## RPL8 (Large ribosomal subunit protein uL2), Bos taurus [Q3T0S6]

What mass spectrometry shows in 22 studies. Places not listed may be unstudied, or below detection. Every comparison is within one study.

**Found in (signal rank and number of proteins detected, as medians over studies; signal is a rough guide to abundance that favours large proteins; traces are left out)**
  myoblasts | rank 96 of 4800 (1 study)
  granulosa cells | rank 130 of 4100 (1 study)
  MDBK cells | rank 140 of 3100 (1 study)
  MDBK cells (Bos taurus with Caprine alphaherpesvirus 1) | rank 150 of 3100 (1 study)
  cumulus cells | rank 150 of 2100 (1 study)
  soft palate epithelial cells (Bos taurus with Foot-and-mouth disease virus) | rank 230 of 2400 (1 study)
  endometrial epithelial cells | rank 210 of 1700 (1 study)
  anterior pituitary | rank 390 of 3800 (1 study)
  submandibular gland | rank 470 of 3100 (1 study)
  blastocyst | rank 410 of 2200 (2 studies, 260 to 560)
  rumen epithelium | rank 600 of 3000 (1 study)
  oocytes | rank 300 of 560 (1 study)
  peripheral blood lymphocytes | rank 620 of 1900 (1 study)
  testis | rank 1100 of 4400 (1 study)
  milk somatic cells | rank 790 of 1500 (1 study)
  kidney | rank 1500 of 5200 (1 study)
  4-6 cell embryo | rank 1100 of 1600 (1 study)
  arcuate nucleus | rank 2500 of 4300 (1 study)

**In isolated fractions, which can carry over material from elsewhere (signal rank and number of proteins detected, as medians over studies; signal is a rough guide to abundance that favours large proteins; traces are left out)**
  uterine fluid, extracellular vesicles | rank 48 of 1600 (2 studies, 32 to 64)
  heart, mitochondria | rank 470 of 3500 (1 study)
  rod outer segments, membranes | rank 620 of 2900 (1 study)

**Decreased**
  conventional differentiation medium vs undifferentiated myoblasts in myoblast medium — primary bovine myoblast lines derived from skeletal muscle and expanded in culture — 1.8x (n=2)

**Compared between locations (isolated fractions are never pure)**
  outer cortex region 1 vs outer cortex region 2 — insoluble fraction of lens cortex fiber cells from bovine lenses — 3.9x higher (n=4)
  outer cortex region 1 vs outer cortex region 2 — soluble fraction of lens cortex fiber cells from bovine lenses — 5.3x higher (n=4)